# HNRNPA2B1 (Heterogeneous nuclear ribonucleoproteins A2/B1) in Sus scrofa

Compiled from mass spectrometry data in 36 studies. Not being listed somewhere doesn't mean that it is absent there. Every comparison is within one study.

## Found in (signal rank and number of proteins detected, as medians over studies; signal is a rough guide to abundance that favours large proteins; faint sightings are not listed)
- peripheral blood mononuclear cells  no. 28 of 2800 (1 study)
- endometrium  no. 43 of 5100 (1 study)
- lung  no. 46 of 4600 (1 study)
- lung  no. 56 of 4200 (2 studies, 53 to 60)
- pancreatic ductal organoids  no. 79 of 8300 (1 study)
- ileum  no. 50 of 3300 (1 study)
- airway leukocytes  no. 43 of 2400 (1 study)
- glomerulus  no. 38 of 1400 (1 study)
- pancreas  no. 90 of 6500 (2 studies, 72 to 110)
- jejunum  no. 66 of 3500 (1 study)
- lung lower lobe  no. 75 of 3200 (1 study)
- jejunum (Sus scrofa domesticus with Porcine epidemic diarrhea virus)  no. 48 of 1300 (1 study)
- granulosa cells  no. 87 of 3700 (2 studies, 69 to 100)
- duodenum  no. 86 of 3500 (1 study)
- stomach pylorus  no. 83 of 3000 (1 study)
- lung upper lobe  no. 82 of 2900 (1 study)
- longissimus dorsi muscle  no. 110 of 5100 (1 study)
- jejunum  no. 63 of 1300 (1 study)
- stomach fundus  no. 87 of 2400 (1 study)
- kidney  no. 110 of 3300 (1 study)
- pituitary gland  no. 160 of 6400 (1 study)
- liver  no. 130 of 3700 (2 studies, 32 to 240)
- bladder urothelium  no. 49 of 490 (1 study)
- anterior pituitary cells  no. 190 of 6400 (1 study)
- cecum  no. 150 of 3500 (1 study)
- distal colon  no. 160 of 3200 (1 study)
- left atrium  no. 220 of 5200 (1 study)
- right ventricle  no. 220 of 5000 (1 study)
- breast  no. 150 of 2200 (1 study)
- right atrium  no. 250 of 5200 (1 study)
- artery  no. 160 of 2100 (1 study)
- proximal colon  no. 210 of 3500 (1 study)
- small intestine submucosa  no. 140 of 1300 (1 study)
- cerebral cortex  no. 260 of 4600 (1 study)
- left ventricle  no. 280 of 5000 (1 study)
- caudate nucleus  no. 320 of 5100 (1 study)
- oocytes  no. 270 of 1700 (1 study)
- heart left ventricle  no. 340 of 2400 (2 studies, 240 to 450)
- heart  no. 350 of 2400 (1 study)
- articular cartilage  no. 170 of 520 (1 study)
- skeletal muscle  no. 380 of 1900 (2 studies, 330 to 440)
- vocal fold  no. 390 of 1600 (1 study)
- heart  no. 490 of 1400 (1 study)

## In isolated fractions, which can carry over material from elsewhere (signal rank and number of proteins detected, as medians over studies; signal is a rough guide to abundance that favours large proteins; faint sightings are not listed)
- artery, decellularized extracellular matrix  no. 74 of 2400 (1 study)
- kidney, cytosol  no. 89 of 1600 (1 study)
- stomach, decellularized extracellular matrix  no. 72 of 660 (1 study)
- small intestine, decellularized extracellular matrix  no. 74 of 320 (1 study)
- liver, microsomes  no. 170 of 1600 (1 study)
- breast, decellularized extracellular matrix  no. 180 of 1300 (1 study)
- liver, microsomes  no. 270 of 1800 (1 study)
- small intestine, extracellular matrix  no. 200 of 700 (1 study)
- liver, cytosol  no. 280 of 1300 (1 study)
- gastric parietal cells, tubulovesicles  no. 510 of 2400 (1 study)
- gastric parietal cells, stimulation-associated vesicles  no. 560 of 2400 (1 study)

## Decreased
- longissimus dorsi muscle of large-body Lijiang pigs; 6 months vs 0 months old, large-body Lijiang pigs: 2.3× (n=3)
- longissimus dorsi muscle of small-body Lijiang pigs; 6 months vs 0 months old, small-body Lijiang pigs: 1.8× (n=3)